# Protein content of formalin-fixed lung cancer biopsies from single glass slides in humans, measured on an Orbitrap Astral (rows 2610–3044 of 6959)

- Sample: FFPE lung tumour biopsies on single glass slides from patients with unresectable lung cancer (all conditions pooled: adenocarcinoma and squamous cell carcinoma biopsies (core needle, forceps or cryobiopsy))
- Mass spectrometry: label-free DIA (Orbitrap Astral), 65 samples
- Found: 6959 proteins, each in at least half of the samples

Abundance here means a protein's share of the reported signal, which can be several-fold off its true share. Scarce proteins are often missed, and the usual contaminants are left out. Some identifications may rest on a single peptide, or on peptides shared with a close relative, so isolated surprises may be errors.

2610. AQR – RNA helicase aquarius; 49 ppm
2611. LNPEP – Leucyl-cystinyl aminopeptidase; 49 ppm
2612. AP1M1 – AP-1 complex subunit mu-1; 49 ppm
2613. MRPL21 – Large ribosomal subunit protein bL21m; 49 ppm
2614. OAS2 – 2'-5'-oligoadenylate synthase 2; 49 ppm
2615. RNF213 – E3 ubiquitin-protein ligase RNF213; 49 ppm
2616. FMOD – Fibromodulin; 49 ppm
2617. VRK1 – Serine/threonine-protein kinase VRK1; 49 ppm
2618. CXCL17 – C-X-C motif chemokine 17; 49 ppm
2619. IDH3B – Isocitrate dehydrogenase [NAD] subunit beta, mitochondrial; 49 ppm
2620. ZRANB2 – Zinc finger Ran-binding domain-containing protein 2; 49 ppm
2621. IQGAP2 – Ras GTPase-activating-like protein IQGAP2; 49 ppm
2622. NAT10 – RNA cytidine acetyltransferase; 49 ppm
2623. IPO4 – Importin-4; 49 ppm
2624. EIF3M – Eukaryotic translation initiation factor 3 subunit M; 49 ppm
2625. SAXO4 – Stabilizer of axonemal microtubules 4; 49 ppm
2626. INF2 – Inverted formin-2; 49 ppm
2627. SPN – Leukosialin; 49 ppm
2628. TKFC – Triokinase/FMN cyclase; 49 ppm
2629. GOLT1B – Vesicle transport protein GOT1B; 49 ppm
2630. THY1 – Thy-1 membrane glycoprotein; 49 ppm
2631. MRPL20 – Large ribosomal subunit protein bL20m; 49 ppm
2632. NDUFS5 – NADH dehydrogenase [ubiquinone] iron-sulfur protein 5; 49 ppm
2633. CYTH4 – Cytohesin-4; 49 ppm
2634. SMTN – Smoothelin; 49 ppm
2635. FUCA2 – Plasma alpha-L-fucosidase; 49 ppm
2636. MIX23 – Protein MIX23; 49 ppm
2637. SKIC2 – Superkiller complex protein 2; 49 ppm
2638. MRPL45 – Large ribosomal subunit protein mL45; 49 ppm
2639. FLII – Protein flightless-1 homolog; 49 ppm
2640. MAN2B1 – Lysosomal alpha-mannosidase; 49 ppm
2641. SRP54 – Signal recognition particle subunit SRP54; 49 ppm
2642. KIAA1217 – Sickle tail protein homolog; 48 ppm
2643. GMPR2 – GMP reductase 2; 48 ppm
2644. APIP – Methylthioribulose-1-phosphate dehydratase; 48 ppm
2645. PRP4K – Serine/threonine-protein kinase PRP4 homolog; 48 ppm
2646. PRR4 – Proline-rich protein 4; 48 ppm
2647. NTPCR – Cancer-related nucleoside-triphosphatase; 48 ppm
2648. BAIAP2 – BAR/IMD domain-containing adapter protein 2; 48 ppm
2649. DIS3 – Exosome complex exonuclease RRP44; 48 ppm
2650. PPP1R13L – RelA-associated inhibitor; 48 ppm
2651. EGFR – Epidermal growth factor receptor; 48 ppm
2652. WLS – Protein wntless homolog; 48 ppm
2653. MYO1F – Unconventional myosin-If; 48 ppm
2654. EIF2B5 – Translation initiation factor eIF2B subunit epsilon; 48 ppm
2655. GPD1L – Glycerol-3-phosphate dehydrogenase 1-like protein; 48 ppm
2656. MRPL48 – Large ribosomal subunit protein mL48; 48 ppm
2657. SDF2L1 – Stromal cell-derived factor 2-like protein 1; 48 ppm
2658. ACTG2 – Actin, gamma-enteric smooth muscle; 48 ppm
2659. TCIRG1 – V-type proton ATPase 116 kDa subunit a 3; 48 ppm
2660. NUP37 – Nucleoporin Nup37; 48 ppm
2661. CARM1 – Histone-arginine methyltransferase CARM1; 48 ppm
2662. SULT1A1 – Sulfotransferase 1A1; 48 ppm
2663. KATNIP – Katanin-interacting protein; 48 ppm
2664. COG2 – Conserved oligomeric Golgi complex subunit 2; 48 ppm
2665. C11orf54 – Ester hydrolase C11orf54; 48 ppm
2666. LRRK1 – Leucine-rich repeat serine/threonine-protein kinase 1; 48 ppm
2667. GIMAP1 – GTPase IMAP family member 1; 48 ppm
2668. CRABP1 – Cellular retinoic acid-binding protein 1; 48 ppm
2669. PLEKHM2 – Pleckstrin homology domain-containing family M member 2; 48 ppm
2670. AKAP12 – A-kinase anchor protein 12; 48 ppm
2671. ROCK2 – Rho-associated protein kinase 2; 47 ppm
2672. DLGAP4 – Disks large-associated protein 4; 47 ppm
2673. NOB1 – RNA-binding protein NOB1; 47 ppm
2674. PAXIP1 – PAX-interacting protein 1; 47 ppm
2675. BIN2 – Bridging integrator 2; 47 ppm
2676. DHRS1 – Dehydrogenase/reductase SDR family member 1; 47 ppm
2677. ACSF3 – Malonate--CoA ligase ACSF3, mitochondrial; 47 ppm
2678. CYP27A1 – Sterol 26-hydroxylase, mitochondrial; 47 ppm
2679. NENF – Neudesin; 47 ppm
2680. RIGI – Antiviral innate immune response receptor RIG-I; 47 ppm
2681. PPP2R5D – Serine/threonine-protein phosphatase 2A 56 kDa regulatory subunit delta isoform; 47 ppm
2682. ATP11B – Phospholipid-transporting ATPase IF; 47 ppm
2683. MRE11 – Double-strand break repair protein MRE11; 47 ppm
2684. ACP2 – Lysosomal acid phosphatase; 47 ppm
2685. METAP2 – Methionine aminopeptidase 2; 47 ppm
2686. NAPRT – Nicotinate phosphoribosyltransferase; 47 ppm
2687. TRIOBP – TRIO and F-actin-binding protein; 47 ppm
2688. SDE2 – Splicing regulator SDE2; 47 ppm
2689. THOC2 – THO complex subunit 2; 47 ppm
2690. LAD1 – Ladinin-1; 47 ppm
2691. SVIL – Supervillin; 47 ppm
2692. ADAM9 – Disintegrin and metalloproteinase domain-containing protein 9; 47 ppm
2693. SPINT1 – Kunitz-type protease inhibitor 1; 47 ppm
2694. TRAM1 – Translocating chain-associated membrane protein 1; 47 ppm
2695. FAM83H – Protein FAM83H; 47 ppm
2696. SYS1 – Protein SYS1 homolog; 47 ppm
2697. PGP – Glycerol-3-phosphate phosphatase; 47 ppm
2698. POLR2B – DNA-directed RNA polymerase II subunit RPB2; 47 ppm
2699. AIMP2 – Aminoacyl tRNA synthase complex-interacting multifunctional protein 2; 47 ppm
2700. AGO1 – Protein argonaute-1; 47 ppm
2701. COL11A2 – Collagen alpha-2(XI) chain; 47 ppm
2702. IRF3 – Interferon regulatory factor 3; 47 ppm
2703. AKAP9 – A-kinase anchor protein 9; 47 ppm
2704. MYG1 – MYG1 exonuclease; 47 ppm
2705. UBL4A – Ubiquitin-like protein 4A; 47 ppm
2706. POP7 – Ribonuclease P protein subunit p20; 47 ppm
2707. MAP1S – Microtubule-associated protein 1S; 47 ppm
2708. ADSL – Adenylosuccinate lyase; 47 ppm
2709. ANKFY1 – Rabankyrin-5; 47 ppm
2710. NOC2L – Nucleolar complex protein 2 homolog; 46 ppm
2711. DNAJA3 – DnaJ homolog subfamily A member 3, mitochondrial; 46 ppm
2712. GPX8 – Probable glutathione peroxidase 8; 46 ppm
2713. EPM2AIP1 – EPM2A-interacting protein 1; 46 ppm
2714. CDH13 – Cadherin-13; 46 ppm
2715. PBDC1 – Protein PBDC1; 46 ppm
2716. HMOX2 – Heme oxygenase 2; 46 ppm
2717. PDHX – Pyruvate dehydrogenase protein X component, mitochondrial; 46 ppm
2718. CIAO1 – Probable cytosolic iron-sulfur protein assembly protein CIAO1; 46 ppm
2719. SLC5A4 – Probable glucose sensor protein SLC5A4; 46 ppm
2720. ZC3H18 – Zinc finger CCCH domain-containing protein 18; 46 ppm
2721. PIK3R1 – Phosphatidylinositol 3-kinase regulatory subunit alpha; 46 ppm
2722. ARFGAP1 – ADP-ribosylation factor GTPase-activating protein 1; 46 ppm
2723. ITPA – Inosine triphosphate pyrophosphatase; 46 ppm
2724. SIN3A – Paired amphipathic helix protein Sin3a; 46 ppm
2725. HMBS – Porphobilinogen deaminase; 46 ppm
2726. MGP – Matrix Gla protein; 46 ppm
2727. PCNT – Pericentrin; 46 ppm
2728. IFIT3 – Interferon-induced protein with tetratricopeptide repeats 3; 46 ppm
2729. PHF6 – PHD finger protein 6; 46 ppm
2730. RRP9 – U3 small nucleolar RNA-interacting protein 2; 46 ppm
2731. DAP3 – Small ribosomal subunit protein mS29; 46 ppm
2732. MT-ND2 – NADH-ubiquinone oxidoreductase chain 2; 46 ppm
2733. WRNIP1 – ATPase WRNIP1; 46 ppm
2734. PRKCA – Protein kinase C alpha type; 46 ppm
2735. FKBP15 – FK506-binding protein 15; 46 ppm
2736. GOLPH3L – Golgi phosphoprotein 3-like; 46 ppm
2737. CDK1 – Cyclin-dependent kinase 1; 46 ppm
2738. ILVBL – 2-hydroxyacyl-CoA lyase 2; 46 ppm
2739. FLYWCH2 – FLYWCH family member 2; 45 ppm
2740. EXOC4 – Exocyst complex component 4; 45 ppm
2741. SYMPK – Symplekin; 45 ppm
2742. CRNKL1 – Crooked neck-like protein 1; 45 ppm
2743. CNPY3 – Protein canopy homolog 3; 45 ppm
2744. GPRC5A – Retinoic acid-induced protein 3; 45 ppm
2745. COL4A5 – Collagen alpha-5(IV) chain; 45 ppm
2746. DGLUCY – D-glutamate cyclase, mitochondrial; 45 ppm
2747. CMBL – Carboxymethylenebutenolidase homolog; 45 ppm
2748. DNAJC10 – DnaJ homolog subfamily C member 10; 45 ppm
2749. DENND1A – DENN domain-containing protein 1A; 45 ppm
2750. WDR43 – WD repeat-containing protein 43; 45 ppm
2751. ACACA – Acetyl-CoA carboxylase 1; 45 ppm
2752. PPAT – Amidophosphoribosyltransferase; 45 ppm
2753. LGALS9 – Galectin-9; 45 ppm
2754. TUSC3 – Dolichyl-diphosphooligosaccharide--protein glycosyltransferase subunit TUSC3; 45 ppm
2755. EMC10 – ER membrane protein complex subunit 10; 45 ppm
2756. EXOC7 – Exocyst complex component 7; 45 ppm
2757. RHOB – Rho-related GTP-binding protein RhoB; 45 ppm
2758. PNKP – Bifunctional polynucleotide phosphatase/kinase; 45 ppm
2759. IGLV4-69 – Immunoglobulin lambda variable 4-69; 45 ppm
2760. CUL5 – Cullin-5; 45 ppm
2761. NFKBIA – NF-kappa-B inhibitor alpha; 45 ppm
2762. SCAMP1 – Secretory carrier-associated membrane protein 1; 45 ppm
2763. MICAL1 – [F-actin]-monooxygenase MICAL1; 45 ppm
2764. SRSF4 – Serine/arginine-rich splicing factor 4; 45 ppm
2765. RPLP1 – Large ribosomal subunit protein P1; 45 ppm
2766. MRPL34 – Large ribosomal subunit protein bL34m; 45 ppm
2767. CCDC127 – Coiled-coil domain-containing protein 127; 45 ppm
2768. SCAMP4 – Secretory carrier-associated membrane protein 4; 45 ppm
2769. IGBP1 – Immunoglobulin-binding protein 1; 45 ppm
2770. SLAIN2 – SLAIN motif-containing protein 2; 45 ppm
2771. MAN1A1 – Mannosyl-oligosaccharide 1,2-alpha-mannosidase IA; 45 ppm
2772. ATP6V1C1 – V-type proton ATPase subunit C 1; 45 ppm
2773. MPG – DNA-3-methyladenine glycosylase; 45 ppm
2774. WIPI2 – WD repeat domain phosphoinositide-interacting protein 2; 45 ppm
2775. NACC1 – Nucleus accumbens-associated protein 1; 45 ppm
2776. ENPP4 – Bis(5'-adenosyl)-triphosphatase ENPP4; 45 ppm
2777. DERPC – Decreased expression in renal and prostate cancer protein; 45 ppm
2778. CASP4 – Caspase-4; 45 ppm
2779. PALM – Paralemmin-1; 45 ppm
2780. PTK2 – Focal adhesion kinase 1; 45 ppm
2781. UQCC3 – Ubiquinol-cytochrome-c reductase complex assembly factor 3; 45 ppm
2782. FSTL5 – Follistatin-related protein 5; 45 ppm
2783. RANBP3 – Ran-binding protein 3; 45 ppm
2784. CNOT1 – CCR4-NOT transcription complex subunit 1; 45 ppm
2785. NCKAP1L – Nck-associated protein 1-like; 45 ppm
2786. ABR – Active breakpoint cluster region-related protein; 44 ppm
2787. RBPMS – RNA-binding protein with multiple splicing; 44 ppm
2788. C17orf49 – chromosome 17 open reading frame 49; 44 ppm
2789. OSGEP – tRNA N6-adenosine threonylcarbamoyltransferase; 44 ppm
2790. STRN3 – Striatin-3; 44 ppm
2791. HCCS – Holocytochrome c-type synthase; 44 ppm
2792. VPS18 – Vacuolar protein sorting-associated protein 18 homolog; 44 ppm
2793. EIPR1 – EARP and GARP complex-interacting protein 1; 44 ppm
2794. VPS16 – Vacuolar protein sorting-associated protein 16 homolog; 44 ppm
2795. VWA5A – von Willebrand factor A domain-containing protein 5A; 44 ppm
2796. YOD1 – Ubiquitin thioesterase OTU1; 44 ppm
2797. COMMD5 – COMM domain-containing protein 5; 44 ppm
2798. A1BG – Alpha-1B-glycoprotein; 44 ppm
2799. MRPL1 – Large ribosomal subunit protein uL1m; 44 ppm
2800. FAM98A – Protein FAM98A; 44 ppm
2801. C15orf48 – chromosome 15 open reading frame 48; 44 ppm
2802. PLAA – Phospholipase A-2-activating protein; 44 ppm
2803. MRRF – Ribosome-recycling factor, mitochondrial; 44 ppm
2804. PPME1 – Protein phosphatase methylesterase 1; 44 ppm
2805. ALDH1A3 – Retinaldehyde dehydrogenase 3; 44 ppm
2806. HEBP2 – Heme-binding protein 2; 44 ppm
2807. MGAT2 – Alpha-1,6-mannosyl-glycoprotein 2-beta-N-acetylglucosaminyltransferase; 44 ppm
2808. AFDN – Afadin; 44 ppm
2809. ASCC2 – Activating signal cointegrator 1 complex subunit 2; 44 ppm
2810. ERLEC1 – Endoplasmic reticulum lectin 1; 44 ppm
2811. CCDC90B – Coiled-coil domain-containing protein 90B, mitochondrial; 44 ppm
2812. NUP62 – Nuclear pore glycoprotein p62; 44 ppm
2813. MRAS – Ras-related protein M-Ras; 44 ppm
2814. LCP2 – Lymphocyte cytosolic protein 2; 44 ppm
2815. CRYL1 – Lambda-crystallin homolog; 44 ppm
2816. PYCR2 – Pyrroline-5-carboxylate reductase 2; 44 ppm
2817. PPP2R5E – Serine/threonine-protein phosphatase 2A 56 kDa regulatory subunit epsilon isoform; 44 ppm
2818. DAB2 – Disabled homolog 2; 44 ppm
2819. NT5E – 5'-nucleotidase; 44 ppm
2820. RPS6KA3 – Ribosomal protein S6 kinase alpha-3; 44 ppm
2821. POLR2A – DNA-directed RNA polymerase II subunit RPB1; 44 ppm
2822. FAF2 – FAS-associated factor 2; 44 ppm
2823. MRPL11 – Large ribosomal subunit protein uL11m; 44 ppm
2824. NEB – Nebulin; 44 ppm
2825. HLA-G – HLA class I histocompatibility antigen, alpha chain G; 44 ppm
2826. NUP85 – Nuclear pore complex protein Nup85; 44 ppm
2827. GRN – Progranulin; 44 ppm
2828. SPATA18 – Mitochondria-eating protein; 44 ppm
2829. BPNT2 – Golgi-resident adenosine 3',5'-bisphosphate 3'-phosphatase; 44 ppm
2830. UBE2J1 – Ubiquitin-conjugating enzyme E2 J1; 44 ppm
2831. MRPL18 – Large ribosomal subunit protein uL18m; 44 ppm
2832. UBA3 – NEDD8-activating enzyme E1 catalytic subunit; 44 ppm
2833. CARS2 – Probable cysteine--tRNA ligase, mitochondrial; 44 ppm
2834. IWS1 – Protein IWS1 homolog; 44 ppm
2835. MANBAL – Protein MANBAL; 43 ppm
2836. MRPS35 – Small ribosomal subunit protein mS35; 43 ppm
2837. LTBP4 – Latent-transforming growth factor beta-binding protein 4; 43 ppm
2838. SRGN – Serglycin; 43 ppm
2839. UBE2G2 – Ubiquitin-conjugating enzyme E2 G2; 43 ppm
2840. ARRB1 – Beta-arrestin-1; 43 ppm
2841. RANBP2 – E3 SUMO-protein ligase RanBP2; 43 ppm
2842. RABL6 – Rab-like protein 6; 43 ppm
2843. IGKV3-20 – Immunoglobulin kappa variable 3-20; 43 ppm
2844. GFAP – Glial fibrillary acidic protein; 43 ppm
2845. SLC39A11 – Zinc transporter ZIP11; 43 ppm
2846. PIKFYVE – 1-phosphatidylinositol 3-phosphate 5-kinase; 43 ppm
2847. MGST3 – Glutathione S-transferase 3, mitochondrial; 43 ppm
2848. PFKM – ATP-dependent 6-phosphofructokinase, muscle type; 43 ppm
2849. HDAC6 – Protein deacetylase HDAC6; 43 ppm
2850. MMP8 – Neutrophil collagenase; 43 ppm
2851. HLA-E – HLA class I histocompatibility antigen, alpha chain E; 43 ppm
2852. WDFY1 – WD repeat and FYVE domain-containing protein 1; 43 ppm
2853. CD36 – Platelet glycoprotein 4; 43 ppm
2854. PTGS1 – Prostaglandin G/H synthase 1; 43 ppm
2855. DAP – Death-associated protein 1; 43 ppm
2856. SELENOS – Selenoprotein S; 43 ppm
2857. SNX4 – Sorting nexin-4; 43 ppm
2858. AACS – Acetoacetyl-CoA synthetase; 43 ppm
2859. ATG7 – Ubiquitin-like modifier-activating enzyme ATG7; 43 ppm
2860. MRPL49 – Large ribosomal subunit protein mL49; 43 ppm
2861. NAA10 – N-alpha-acetyltransferase 10; 43 ppm
2862. NDUFA4L2 – NADH dehydrogenase [ubiquinone] 1 alpha subcomplex subunit 4-like 2; 43 ppm
2863. GTF3C4 – General transcription factor 3C polypeptide 4; 43 ppm
2864. ATG3 – Ubiquitin-like-conjugating enzyme ATG3; 43 ppm
2865. IL16 – Pro-interleukin-16; 43 ppm
2866. BAK1 – Bcl-2 homologous antagonist/killer; 43 ppm
2867. XRN1 – 5'-3' exoribonuclease 1; 43 ppm
2868. DDX18 – ATP-dependent RNA helicase DDX18; 43 ppm
2869. VPS13C – Intermembrane lipid transfer protein VPS13C; 43 ppm
2870. KLC4 – Kinesin light chain 4; 43 ppm
2871. SERPINA12 – Serpin A12; 43 ppm
2872. MYBBP1A – Myb-binding protein 1A; 43 ppm
2873. ABI3 – ABI gene family member 3; 43 ppm
2874. ECPAS – Proteasome adapter and scaffold protein ECM29; 43 ppm
2875. CNPY4 – Protein canopy homolog 4; 43 ppm
2876. MSH2 – DNA mismatch repair protein Msh2; 43 ppm
2877. COX7A2L – Cytochrome c oxidase subunit 7A2-like, mitochondrial; 43 ppm
2878. DEF6 – Differentially expressed in FDCP 6 homolog; 43 ppm
2879. VAV1 – Proto-oncogene vav; 42 ppm
2880. CCDC25 – Coiled-coil domain-containing protein 25; 42 ppm
2881. PUS1 – Pseudouridylate synthase 1 homolog; 42 ppm
2882. STAT2 – Signal transducer and activator of transcription 2; 42 ppm
2883. PSAT1 – Phosphoserine aminotransferase; 42 ppm
2884. UPP1 – Uridine phosphorylase 1; 42 ppm
2885. CRAT – Carnitine O-acetyltransferase; 42 ppm
2886. RAB6B – Ras-related protein Rab-6B; 42 ppm
2887. TUBGCP2 – Gamma-tubulin complex component 2; 42 ppm
2888. CDK2 – Cyclin-dependent kinase 2; 42 ppm
2889. SUGP2 – SURP and G-patch domain-containing protein 2; 42 ppm
2890. FMNL2 – Formin-like protein 2; 42 ppm
2891. RRM2 – Ribonucleoside-diphosphate reductase subunit M2; 42 ppm
2892. MRPS5 – Small ribosomal subunit protein uS5m; 42 ppm
2893. RFC3 – Replication factor C subunit 3; 42 ppm
2894. TIMM8B – Mitochondrial import inner membrane translocase subunit Tim8 B; 42 ppm
2895. UCHL5 – Ubiquitin carboxyl-terminal hydrolase isozyme L5; 42 ppm
2896. AP2S1 – AP-2 complex subunit sigma; 42 ppm
2897. IRGC – Interferon-inducible GTPase 5; 42 ppm
2898. AHSG – Alpha-2-HS-glycoprotein; 42 ppm
2899. NDUFV1 – NADH dehydrogenase [ubiquinone] flavoprotein 1, mitochondrial; 42 ppm
2900. DTD1 – D-aminoacyl-tRNA deacylase 1; 42 ppm
2901. ZC3H4 – Zinc finger CCCH domain-containing protein 4; 42 ppm
2902. BCAT2 – Branched-chain-amino-acid aminotransferase, mitochondrial; 42 ppm
2903. MAP7 – Ensconsin; 42 ppm
2904. BLOC1S1 – Biogenesis of lysosome-related organelles complex 1 subunit 1; 42 ppm
2905. CYP2S1 – Cytochrome P450 2S1; 42 ppm
2906. ARHGEF12 – Rho guanine nucleotide exchange factor 12; 42 ppm
2907. NIPSNAP3A – Protein NipSnap homolog 3A; 42 ppm
2908. SLC16A1 – Monocarboxylate transporter 1; 42 ppm
2909. GMPPA – Mannose-1-phosphate guanylyltransferase regulatory subunit alpha; 42 ppm
2910. VDAC3 – Non-selective voltage-gated ion channel VDAC3; 42 ppm
2911. MFAP5 – Microfibrillar-associated protein 5; 42 ppm
2912. UBE2Z – Ubiquitin-conjugating enzyme E2 Z; 42 ppm
2913. SMIM20 – Small integral membrane protein 20; 42 ppm
2914. GNB4 – Guanine nucleotide-binding protein subunit beta-4; 42 ppm
2915. PRPF38B – Pre-mRNA-splicing factor 38B; 42 ppm
2916. BCL2L13 – Bcl-2-like protein 13; 42 ppm
2917. ANG – Angiogenin; 41 ppm
2918. SPTLC1 – Serine palmitoyltransferase 1; 41 ppm
2919. SELENOM – Selenoprotein M; 41 ppm
2920. DPY19L1 – Protein C-mannosyl-transferase DPY19L1; 41 ppm
2921. ERBB2 – Receptor tyrosine-protein kinase erbB-2; 41 ppm
2922. LRRFIP2 – Leucine-rich repeat flightless-interacting protein 2; 41 ppm
2923. MIA3 – Transport and Golgi organization protein 1 homolog; 41 ppm
2924. TTC1 – Tetratricopeptide repeat protein 1; 41 ppm
2925. CUL2 – Cullin-2; 41 ppm
2926. PPP1CC – Serine/threonine-protein phosphatase PP1-gamma catalytic subunit; 41 ppm
2927. CMC2 – COX assembly mitochondrial protein 2 homolog; 41 ppm
2928. OLFML1 – Olfactomedin-like protein 1; 41 ppm
2929. PDS5A – Sister chromatid cohesion protein PDS5 homolog A; 41 ppm
2930. CUL1 – Cullin-1; 41 ppm
2931. MRPL22 – Large ribosomal subunit protein uL22m; 41 ppm
2932. HAL – Histidine ammonia-lyase; 41 ppm
2933. MCEE – Methylmalonyl-CoA epimerase, mitochondrial; 41 ppm
2934. GYPC – Glycophorin-C; 41 ppm
2935. SLC2A10 – Solute carrier family 2, facilitated glucose transporter member 10; 41 ppm
2936. KLF5 – Krueppel-like factor 5; 41 ppm
2937. HOOK3 – Protein Hook homolog 3; 41 ppm
2938. SLC25A22 – Mitochondrial glutamate carrier 1; 41 ppm
2939. PRKACA – cAMP-dependent protein kinase catalytic subunit alpha; 41 ppm
2940. CYP20A1 – Cytochrome P450 20A1; 41 ppm
2941. TBC1D9B – TBC1 domain family member 9B; 41 ppm
2942. MGMT – Methylated-DNA--protein-cysteine methyltransferase; 41 ppm
2943. ARHGEF7 – Rho guanine nucleotide exchange factor 7; 41 ppm
2944. GBP4 – Guanylate-binding protein 4; 41 ppm
2945. NMI – N-myc-interactor; 41 ppm
2946. CC2D1A – Coiled-coil and C2 domain-containing protein 1A; 41 ppm
2947. HS1BP3 – HCLS1-binding protein 3; 41 ppm
2948. SLC35F6 – Solute carrier family 35 member F6; 41 ppm
2949. RIC8A – Chaperone Ric-8A; 41 ppm
2950. BCCIP – BRCA2 and CDKN1A-interacting protein; 41 ppm
2951. NCF2 – Neutrophil cytosol factor 2; 41 ppm
2952. NUP54 – Nucleoporin p54; 41 ppm
2953. UBE3A – Ubiquitin-protein ligase E3A; 41 ppm
2954. FECH – Ferrochelatase, mitochondrial; 41 ppm
2955. NDUFAF4 – NADH dehydrogenase [ubiquinone] 1 alpha subcomplex assembly factor 4; 41 ppm
2956. RUSF1 – RUS family member 1; 41 ppm
2957. IBA57 – Iron-sulfur cluster assembly factor IBA57, mitochondrial; 41 ppm
2958. COX7B – Cytochrome c oxidase subunit 7B, mitochondrial; 41 ppm
2959. TPMT – Thiopurine S-methyltransferase; 41 ppm
2960. MRPL46 – Large ribosomal subunit protein mL46; 41 ppm
2961. PPP6R1 – Serine/threonine-protein phosphatase 6 regulatory subunit 1; 41 ppm
2962. ANTXR1 – Anthrax toxin receptor 1; 41 ppm
2963. CD81 – CD81 antigen; 41 ppm
2964. KPNA6 – Importin subunit alpha-7; 41 ppm
2965. BCL7C – B-cell CLL/lymphoma 7 protein family member C; 41 ppm
2966. VMA21 – Vacuolar ATPase assembly integral membrane protein VMA21; 41 ppm
2967. NEFM – Neurofilament medium polypeptide; 41 ppm
2968. XPOT – Exportin-T; 41 ppm
2969. STARD10 – START domain-containing protein 10; 41 ppm
2970. TRIP12 – E3 ubiquitin-protein ligase TRIP12; 41 ppm
2971. MRPL53 – Large ribosomal subunit protein mL53; 41 ppm
2972. RNF123 – E3 ubiquitin-protein ligase RNF123; 41 ppm
2973. LRRC15 – Leucine-rich repeat-containing protein 15; 41 ppm
2974. F10 – Coagulation factor X; 40 ppm
2975. SHFL – Shiftless antiviral inhibitor of ribosomal frameshifting protein; 40 ppm
2976. HABP2 – Factor VII-activating protease; 40 ppm
2977. MRPL15 – Large ribosomal subunit protein uL15m; 40 ppm
2978. CHMP3 – Charged multivesicular body protein 3; 40 ppm
2979. LAMP3 – Lysosome-associated membrane glycoprotein 3; 40 ppm
2980. CPA3 – Mast cell carboxypeptidase A; 40 ppm
2981. PTPN12 – Tyrosine-protein phosphatase non-receptor type 12; 40 ppm
2982. KIF13B – Kinesin-like protein KIF13B; 40 ppm
2983. HINT3 – Adenosine 5'-monophosphoramidase HINT3; 40 ppm
2984. TBC1D15 – TBC1 domain family member 15; 40 ppm
2985. TRMT10C – tRNA methyltransferase 10 homolog C; 40 ppm
2986. GALNT3 – Polypeptide N-acetylgalactosaminyltransferase 3; 40 ppm
2987. ABHD12 – Lysophosphatidylserine lipase ABHD12; 40 ppm
2988. SLC25A4 – ADP/ATP translocase 1; 40 ppm
2989. CD46 – Membrane cofactor protein; 40 ppm
2990. MIEN1 – Migration and invasion enhancer 1; 40 ppm
2991. ANGPTL2 – Angiopoietin-related protein 2; 40 ppm
2992. PAFAH1B2 – Platelet-activating factor acetylhydrolase IB subunit alpha2; 40 ppm
2993. TRIM22 – E3 ubiquitin-protein ligase TRIM22; 40 ppm
2994. TMEM115 – Transmembrane protein 115; 40 ppm
2995. EPDR1 – Mammalian ependymin-related protein 1; 40 ppm
2996. EXOSC8 – Exosome complex component RRP43; 40 ppm
2997. CSTF3 – Cleavage stimulation factor subunit 3; 40 ppm
2998. PRPS2 – Ribose-phosphate pyrophosphokinase 2; 40 ppm
2999. DMAP1 – DNA methyltransferase 1-associated protein 1; 40 ppm
3000. PRPF6 – Pre-mRNA-processing factor 6; 40 ppm
3001. MTA3 – Metastasis-associated protein MTA3; 40 ppm
3002. KPNA2 – Importin subunit alpha-1; 40 ppm
3003. TRAFD1 – TRAF-type zinc finger domain-containing protein 1; 40 ppm
3004. INHA – Inhibin alpha chain; 40 ppm
3005. SERPINB2 – Plasminogen activator inhibitor 2; 40 ppm
3006. NXF1 – Nuclear RNA export factor 1; 40 ppm
3007. ARL3 – ADP-ribosylation factor-like protein 3; 40 ppm
3008. GSTM2 – Glutathione S-transferase Mu 2; 40 ppm
3009. ELMOD2 – ELMO domain-containing protein 2; 40 ppm
3010. WIPF2 – WAS/WASL-interacting protein family member 2; 40 ppm
3011. ASL – Argininosuccinate lyase; 40 ppm
3012. PMVK – Phosphomevalonate kinase; 40 ppm
3013. FAN1 – Fanconi-associated nuclease 1; 40 ppm
3014. SERPINB6 – Serpin B6; 40 ppm
3015. MAP7D1 – MAP7 domain-containing protein 1; 40 ppm
3016. EPN1 – Epsin-1; 40 ppm
3017. SHARPIN – Sharpin; 40 ppm
3018. MYO6 – Unconventional myosin-VI; 39 ppm
3019. MAPRE3 – Microtubule-associated protein RP/EB family member 3; 39 ppm
3020. NFYB – Nuclear transcription factor Y subunit beta; 39 ppm
3021. MCRIP1 – Mapk-regulated corepressor-interacting protein 1; 39 ppm
3022. TACC1 – Transforming acidic coiled-coil-containing protein 1; 39 ppm
3023. SFT2D3 – Vesicle transport protein SFT2C; 39 ppm
3024. QNG1 – Queuosine 5'-phosphate N-glycosylase/hydrolase; 39 ppm
3025. CLUH – Clustered mitochondria protein homolog; 39 ppm
3026. BCL6 – B-cell lymphoma 6 protein; 39 ppm
3027. AP1M2 – AP-1 complex subunit mu-2; 39 ppm
3028. PEX14 – Peroxisomal membrane protein PEX14; 39 ppm
3029. LAMP2 – Lysosome-associated membrane glycoprotein 2; 39 ppm
3030. IGFBP5 – Insulin-like growth factor-binding protein 5; 39 ppm
3031. LEO1 – RNA polymerase-associated protein LEO1; 39 ppm
3032. ITPR3 – Inositol 1,4,5-trisphosphate-gated calcium channel ITPR3; 39 ppm
3033. LGMN – Legumain; 39 ppm
3034. MZT1 – Mitotic-spindle organizing protein 1; 39 ppm
3035. RFTN1 – Raftlin; 39 ppm
3036. NIFK – MKI67 FHA domain-interacting nucleolar phosphoprotein; 39 ppm
3037. YIPF3 – Protein YIPF3; 39 ppm
3038. TACO1 – Translational activator of cytochrome c oxidase 1; 39 ppm
3039. TIMP2 – Metalloproteinase inhibitor 2; 39 ppm
3040. KMT2D – Histone-lysine N-methyltransferase 2D; 39 ppm
3041. AHCYL2 – Adenosylhomocysteinase 3; 39 ppm
3042. RBM28 – RNA-binding protein 28; 39 ppm
3043. DMBT1 – Scavenger receptor cysteine-rich domain-containing protein DMBT1; 39 ppm
3044. ARHGAP45 – Rho GTPase-activating protein 45; 39 ppm